**Saccharomyces cerevisiae STR2 (Cystathionine gamma-synthase)**

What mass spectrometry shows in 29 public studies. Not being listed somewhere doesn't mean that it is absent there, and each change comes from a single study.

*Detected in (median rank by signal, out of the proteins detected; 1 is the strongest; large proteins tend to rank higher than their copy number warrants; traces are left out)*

• cultured cells | no. 2300 of 3800 (27 studies, middle half 1500 to 2500)

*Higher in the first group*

• soluble fraction of Saccharomyces cerevisiae cultures; 37 °C for 30 min then recovery at 25 °C vs 25 °C: 2.2x (n=3)
• ymr1∆ inp53∆ mutant Saccharomyces cerevisiae cells; tryptophan-lacking vs tryptophan-containing medium, both in hydroxyurea: 2.6x (n=3)
• Saccharomyces cerevisiae cells; ethanol vs glucose as carbon source, wild type: 1.6x (n=4)

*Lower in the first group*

• Saccharomyces cerevisiae chemostat cultures at dilution rate 0.2 per hour; nitrogen limitation (C/N 30) vs carbon limitation: 1.4x (n=2)